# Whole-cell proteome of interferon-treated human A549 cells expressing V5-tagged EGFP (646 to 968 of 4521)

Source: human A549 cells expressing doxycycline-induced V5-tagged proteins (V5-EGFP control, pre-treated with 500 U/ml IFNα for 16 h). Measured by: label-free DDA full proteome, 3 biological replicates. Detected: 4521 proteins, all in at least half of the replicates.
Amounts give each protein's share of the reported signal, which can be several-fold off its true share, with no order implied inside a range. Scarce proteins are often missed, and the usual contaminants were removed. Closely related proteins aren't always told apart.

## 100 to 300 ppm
ACADVL (Very long-chain specific acyl-CoA dehydrogenase, mitochondrial); ACOT13 (Acyl-coenzyme A thioesterase 13); ACP1 (Low molecular weight phosphotyrosine protein phosphatase); ACTBL2 (Beta-actin-like protein 2); ACTR1A (Alpha-centractin); ACTR2 (Actin-related protein 2); ADAR (Double-stranded RNA-specific adenosine deaminase); ADH5 (Alcohol dehydrogenase class-3); AGK (Acylglycerol kinase, mitochondrial); AIFM1 (Apoptosis-inducing factor 1, mitochondrial); AIMP2 (Aminoacyl tRNA synthase complex-interacting multifunctional protein 2); AK2 (Adenylate kinase 2, mitochondrial); AKAP12 (A-kinase anchor protein 12); ALDH1B1 (Aldehyde dehydrogenase X, mitochondrial); ALDH3A2 (Aldehyde dehydrogenase family 3 member A2); ANP32E (Acidic leucine-rich nuclear phosphoprotein 32 family member E); ANXA11 (Annexin A11); ANXA3 (Annexin A3); ANXA7 (Annexin A7); AP2B1 (AP-2 complex subunit beta); APOL2 (Apolipoprotein L2).
ARCN1 (Coatomer subunit delta); ARHGAP1 (Rho GTPase-activating protein 1); ARPC2 (Actin-related protein 2/3 complex subunit 2); ARPC3 (Actin-related protein 2/3 complex subunit 3); ARPC5 (Actin-related protein 2/3 complex subunit 5); ASPH (Aspartyl/asparaginyl beta-hydroxylase); ATOX1 (Copper transport protein ATOX1); ATP1A1 (Sodium/potassium-transporting ATPase subunit alpha-1); ATP5F1C (ATP synthase F(1) complex subunit gamma, mitochondrial); ATP5IF1 (ATPase inhibitor, mitochondrial); ATP5MG (ATP synthase F(0) complex subunit g, mitochondrial); ATP5MK (ATP synthase F(0) complex subunit k, mitochondrial); ATP5PF (ATP synthase peripheral stalk subunit F6, mitochondrial); ATP6V1A (V-type proton ATPase catalytic subunit A); BCCIP (BRCA2 and CDKN1A-interacting protein); BLVRA (Biliverdin reductase A); BSG (Basigin); BUB3 (Mitotic checkpoint protein BUB3); BZW1 (eIF5-mimic protein 2); CAD (Multifunctional protein CAD); CAPN2 (Calpain-2 catalytic subunit).
CAPZA1 (F-actin-capping protein subunit alpha-1); CAV1 (Caveolin-1); CAVIN1 (Caveolae-associated protein 1); CD59 (CD59 glycoprotein); CD63 (CD63 antigen); CDC27 (Cell division cycle protein 27 homolog); CFL2 (Cofilin-2); CHCHD3 (MICOS complex subunit MIC19); CKAP4 (Cytoskeleton-associated protein 4); CMPK1 (UMP-CMP kinase); CNDP2 (Cytosolic non-specific dipeptidase); CNP (2',3'-cyclic-nucleotide 3'-phosphodiesterase); COPA (Coatomer subunit alpha); COPB1 (Coatomer subunit beta); COPB2 (Coatomer subunit beta'); COPG1 (Coatomer subunit gamma-1); CORO1B (Coronin-1B); COX7A2 (Cytochrome c oxidase subunit 7A2, mitochondrial); CSDE1 (Cold shock domain-containing protein E1); CTNNA1 (Catenin alpha-1); CTPS1 (CTP synthase 1).
CTSB (Cathepsin B); CYC1 (Cytochrome c1, heme protein, mitochondrial); DARS1 (Aspartate--tRNA ligase, cytoplasmic); DAZAP1 (DAZ-associated protein 1); DCTPP1 (dCTP pyrophosphatase 1); DDB1 (DNA damage-binding protein 1); DDX1 (ATP-dependent RNA helicase DDX1); DEK (Protein DEK); DHX15 (ATP-dependent RNA helicase DHX15); DIABLO (Diablo IAP-binding mitochondrial protein); DLD (Dihydrolipoyl dehydrogenase, mitochondrial); DNAJA2 (DnaJ homolog subfamily A member 2); DNAJB1 (DnaJ homolog subfamily B member 1); DSG2 (Desmoglein-2); DTYMK (Thymidylate kinase); ECI1 (Enoyl-CoA delta isomerase 1, mitochondrial); EFHD2 (EF-hand domain-containing protein D2); EHD1 (EH domain-containing protein 1); EIF3B (Eukaryotic translation initiation factor 3 subunit B); EIF3C/EIF3CL (Eukaryotic translation initiation factor 3 subunit C); EIF3D (Eukaryotic translation initiation factor 3 subunit D).
EIF3E (Eukaryotic translation initiation factor 3 subunit E); EIF3H (Eukaryotic translation initiation factor 3 subunit H); EIF3J (Eukaryotic translation initiation factor 3 subunit J); EIF3L (Eukaryotic translation initiation factor 3 subunit L); EIF4A3 (Eukaryotic initiation factor 4A-III); EIF4E (Eukaryotic translation initiation factor 4E); EIF4G2 (Eukaryotic translation initiation factor 4 gamma 2); EIF5 (Eukaryotic translation initiation factor 5); EIF5B (Eukaryotic translation initiation factor 5B); ELAVL1 (ELAV-like protein 1); ELOB (Elongin-B); ESYT1 (Extended synaptotagmin-1); ETF1 (Eukaryotic peptide chain release factor subunit 1); EWSR1 (RNA-binding protein EWS); FAF2 (FAS-associated factor 2); FDPS (Farnesyl pyrophosphate synthase); FH (Fumarate hydratase, mitochondrial); FILIP1L (Filamin A-interacting protein 1-like); GARS1 (Glycine--tRNA ligase); GART (Trifunctional purine biosynthetic protein adenosine-3); GFPT1 (Glutamine--fructose-6-phosphate aminotransferase [isomerizing] 1).
GLOD4 (Glyoxalase domain-containing protein 4); GLRX (Glutaredoxin-1); GLS (Glutaminase kidney isoform, mitochondrial); GMPS (GMP synthase [glutamine-hydrolyzing]); GNB1 (Guanine nucleotide-binding protein G(I)/G(S)/G(T) subunit beta-1); GNG12 (Guanine nucleotide-binding protein G(I)/G(S)/G(O) subunit gamma-12); GOT1 (Aspartate aminotransferase, cytoplasmic); GSTK1 (Glutathione S-transferase kappa 1); H1-10 (Histone H1.10); HACD3 (Very-long-chain (3R)-3-hydroxyacyl-CoA dehydratase 3); HDLBP (Vigilin); HINT2 (Adenosine 5'-monophosphoramidase HINT2); HLA-A (HLA class I histocompatibility antigen, A alpha chain); HMGCS1 (Hydroxymethylglutaryl-CoA synthase, cytoplasmic); HMGN1 (Non-histone chromosomal protein HMG-14); HMGN2 (Non-histone chromosomal protein HMG-17); HMOX1 (Heme oxygenase 1); HNRNPUL2 (Heterogeneous nuclear ribonucleoprotein U-like protein 2); HSD17B10 (3-hydroxyacyl-CoA dehydrogenase type-2); HSPA2 (Heat shock-related 70 kDa protein 2); IDH2 (Isocitrate dehydrogenase [NADP], mitochondrial).
IDH3B (Isocitrate dehydrogenase [NAD] subunit beta, mitochondrial); IL18 (Interleukin-18); INF2 (Inverted formin-2); IPO4 (Importin-4); ISG20L2 (Interferon-stimulated 20 kDa exonuclease-like 2); ITGA3 (Integrin alpha-3); ITPA (Inosine triphosphate pyrophosphatase); JPT2 (Jupiter microtubule associated homolog 2); KIF5B (Kinesin-1 heavy chain); KIFC1 (Kinesin-like protein KIFC1); KPNA4 (Importin subunit alpha-3); KRT19 (Keratin, type I cytoskeletal 19); KTN1 (Kinectin); LMAN1 (Protein ERGIC-53); LMAN2 (Vesicular integral-membrane protein VIP36); LSM14A (Protein LSM14 homolog A); LYAR (Cell growth-regulating nucleolar protein); LYPLA1 (Acyl-protein thioesterase 1); MAGOHB (Protein mago nashi homolog 2); MANF (Mesencephalic astrocyte-derived neurotrophic factor); MCM2 (DNA replication licensing factor MCM2).
MCM4 (DNA replication licensing factor MCM4); MCM5 (DNA replication licensing factor MCM5); MCM6 (DNA replication licensing factor MCM6); MCM7 (DNA replication licensing factor MCM7); ME1 (NADP-dependent malic enzyme); MEMO1 (Protein MEMO1); MESD (LRP chaperone MESD); METAP2 (Methionine aminopeptidase 2); MGST3 (Glutathione S-transferase 3, mitochondrial); MISP (Mitotic interactor and substrate of PLK1); MON2 (Protein MON2 homolog); MYO1C (Unconventional myosin-Ic); MYOF (Myoferlin); NAA50 (N-alpha-acetyltransferase 50); NAP1L4 (Nucleosome assembly protein 1-like 4); NARS1 (Asparagine--tRNA ligase, cytoplasmic); NASP (Nuclear autoantigenic sperm protein); NAXE (NAD(P)H-hydrate epimerase); NDUFA13 (NADH dehydrogenase [ubiquinone] 1 alpha subcomplex subunit 13); NDUFA8 (NADH dehydrogenase [ubiquinone] 1 alpha subcomplex subunit 8); NDUFAB1 (Acyl carrier protein, mitochondrial).
NDUFB10 (NADH dehydrogenase [ubiquinone] 1 beta subcomplex subunit 10); NDUFS2 (NADH dehydrogenase [ubiquinone] iron-sulfur protein 2, mitochondrial); NDUFS3 (NADH dehydrogenase [ubiquinone] iron-sulfur protein 3, mitochondrial); NLN (Neurolysin, mitochondrial); NMT1 (Glycylpeptide N-tetradecanoyltransferase 1); NPM3 (Nucleoplasmin-3); NSFL1C (NSFL1 cofactor p47); NUDT5 (ADP-sugar pyrophosphatase); NUP210 (Nuclear pore membrane glycoprotein 210); OAS1 (2'-5'-oligoadenylate synthase 1); PAFAH1B2 (Platelet-activating factor acetylhydrolase IB subunit alpha2); PARP1 (Poly [ADP-ribose] polymerase 1); PBXIP1 (Pre-B-cell leukemia transcription factor-interacting protein 1); PCMT1 (Protein-L-isoaspartate(D-aspartate) O-methyltransferase); PDAP1 (28 kDa heat- and acid-stable phosphoprotein); PDCD6 (Programmed cell death protein 6); PDCD6IP (Programmed cell death 6-interacting protein); PDE12 (2',5'-phosphodiesterase 12); PFDN2 (Prefoldin subunit 2); PFDN5 (Prefoldin subunit 5); PFDN6 (Prefoldin subunit 6).
PFN2 (Profilin-2); PGLS (6-phosphogluconolactonase); PHGDH (D-3-phosphoglycerate dehydrogenase); PHPT1 (14 kDa phosphohistidine phosphatase); PIR (Pirin); PLIN3 (Perilipin-3); PNP (Purine nucleoside phosphorylase); PNPT1 (Polyribonucleotide nucleotidyltransferase 1, mitochondrial); POLD2 (DNA polymerase delta subunit 2); PPIF (Peptidyl-prolyl cis-trans isomerase F, mitochondrial); PPM1G (Protein phosphatase 1G); PPP5C (Serine/threonine-protein phosphatase 5); PRMT1 (Protein arginine N-methyltransferase 1); PRPS1 (Ribose-phosphate pyrophosphokinase 1); PSIP1 (PC4 and SFRS1-interacting protein); PSMB2 (Proteasome subunit beta type-2); PSMB3 (Proteasome subunit beta type-3); PSMC3 (26S proteasome regulatory subunit 6A); PSMC6 (26S proteasome regulatory subunit 10B); PSMD1 (26S proteasome non-ATPase regulatory subunit 1); PSMD13 (26S proteasome non-ATPase regulatory subunit 13).
PSMD6 (26S proteasome non-ATPase regulatory subunit 6); PSMD8 (26S proteasome non-ATPase regulatory subunit 8); PSME3IP1 (PSME3-interacting protein); PUF60 (Poly(U)-binding-splicing factor PUF60); RAB11FIP1 (Rab11 family-interacting protein 1); RAB14 (Ras-related protein Rab-14); RAB2A (Ras-related protein Rab-2A); RAB6A (Ras-related protein Rab-6A); RAB7A (Ras-related protein Rab-7a); RALY (RNA-binding protein Raly); RANGAP1 (Ran GTPase-activating protein 1); RBBP4 (Histone-binding protein RBBP4); RCC1 (Regulator of chromosome condensation); RCN2 (Reticulocalbin-2); REEP5 (Receptor expression-enhancing protein 5); RNF213 (E3 ubiquitin-protein ligase RNF213); RNPEP (Aminopeptidase B); RPL30 (Large ribosomal subunit protein eL30); RPL36AL (Ribosomal protein eL42-like); RPL37 (Large ribosomal subunit protein eL37); RPL37A (Large ribosomal subunit protein eL43).
RRM1 (Ribonucleoside-diphosphate reductase large subunit); RSL1D1 (Ribosomal L1 domain-containing protein 1); RTCB (RNA-splicing ligase RtcB homolog); S100A13 (Protein S100-A13); S100A16 (Protein S100-A16); S100P (Protein S100-P); SAE1 (SUMO-activating enzyme subunit 1); SAFB (Scaffold attachment factor B1); SAR1A (Small COPII coat GTPase SAR1A); SCO1 (Protein SCO1 homolog, mitochondrial); SEC61B (Protein transport protein Sec61 subunit beta); SEPTIN2 (Septin-2); SEPTIN7 (Septin-7); SF3B1 (Splicing factor 3B subunit 1); SF3B2 (Splicing factor 3B subunit 2); SF3B3 (Splicing factor 3B subunit 3); SFXN1 (Sideroflexin-1); SH3BGRL (Adapter SH3BGRL); SKP1 (S-phase kinase-associated protein 1); SLC12A2 (Solute carrier family 12 member 2); SLC25A24 (Mitochondrial adenyl nucleotide antiporter SLC25A24).
SMARCC2 (SWI/SNF complex subunit SMARCC2); SMC2 (Structural maintenance of chromosomes protein 2); SNAP23 (Synaptosomal-associated protein 23); SNRNP200 (U5 small nuclear ribonucleoprotein 200 kDa helicase); SNRNP40 (U5 small nuclear ribonucleoprotein 40 kDa protein); SNRPB/SNRPN (Small nuclear ribonucleoprotein-associated proteins B and B'); SNRPB2 (U2 small nuclear ribonucleoprotein B''); SNRPC (U1 small nuclear ribonucleoprotein C); SNRPD1 (Small nuclear ribonucleoprotein Sm D1); SNRPF (Small nuclear ribonucleoprotein F); SNU13 (NHP2-like protein 1); SNX3 (Sorting nexin-3); SOD2 (Superoxide dismutase [Mn], mitochondrial); SPR (Sepiapterin reductase); SRC (Proto-oncogene tyrosine-protein kinase Src); SRM (Spermidine synthase); SRRT (Serrate RNA effector molecule homolog); SRXN1 (Sulfiredoxin-1); SSR1 (Translocon-associated protein subunit alpha); SSR4 (Translocon-associated protein subunit delta); SSRP1 (FACT complex subunit SSRP1).
STX4 (Syntaxin-4); SUCLG1 (Succinate--CoA ligase [ADP/GDP-forming] subunit alpha, mitochondrial); SUPT16H (FACT complex subunit SPT16); SYNE1 (Nesprin-1); SYNGR2 (Synaptogyrin-2); TAF15 (TATA-binding protein-associated factor 2N); TARDBP (TAR DNA-binding protein 43); TAX1BP3 (Tax1-binding protein 3); TCEA1 (Transcription elongation factor A protein 1); TFRC (Transferrin receptor protein 1); THRAP3 (Thyroid hormone receptor-associated protein 3); TIMM50 (Mitochondrial import inner membrane translocase subunit TIM50); TJP1 (Tight junction protein 1); TM9SF3 (Transmembrane 9 superfamily member 3); TMA7 (Translation machinery-associated protein 7); TMCO1 (Calcium load-activated calcium channel); TMED2 (Transmembrane emp24 domain-containing protein 2); TMED9 (Transmembrane emp24 domain-containing protein 9); TMEM205 (Transmembrane protein 205); TMEM97 (Sigma intracellular receptor 2); TMOD3 (Tropomodulin-3).
TMX1 (Thioredoxin-related transmembrane protein 1); TNPO1 (Transportin-1); TOMM20 (Mitochondrial import receptor subunit TOM20 homolog); TOMM34 (Mitochondrial import receptor subunit TOM34); TOMM40 (Mitochondrial import receptor subunit TOM40 homolog); TOMM70 (Mitochondrial import receptor subunit TOM70); TOP1 (DNA topoisomerase 1); TOP2A (DNA topoisomerase 2-alpha); TPD52 (Tumor protein D52); TRA2B (Transformer-2 protein homolog beta); TRIM25 (E3 ubiquitin/ISG15 ligase TRIM25); TRIM4 (E3 ubiquitin-protein ligase TRIM4); TRIM47 (E3 ubiquitin-protein ligase TRIM47); TRMT112 (Multifunctional methyltransferase subunit TRM112-like protein); TSN (Translin); TST (Thiosulfate sulfurtransferase); TXNDC5 (Thioredoxin domain-containing protein 5); U2AF1 (Splicing factor U2AF 35 kDa subunit); UBA2 (SUMO-activating enzyme subunit 2); UBE2M (NEDD8-conjugating enzyme Ubc12); UQCRQ (Cytochrome b-c1 complex subunit 8).
USP5 (Ubiquitin carboxyl-terminal hydrolase 5); VAT1 (Synaptic vesicle membrane protein VAT-1 homolog); VDAC3 (Non-selective voltage-gated ion channel VDAC3); VPS35 (Vacuolar protein sorting-associated protein 35); WDR11 (WD repeat-containing protein 11); XPO1 (Exportin-1); XRN2 (5'-3' exoribonuclease 2); YARS1 (Tyrosine--tRNA ligase, cytoplasmic).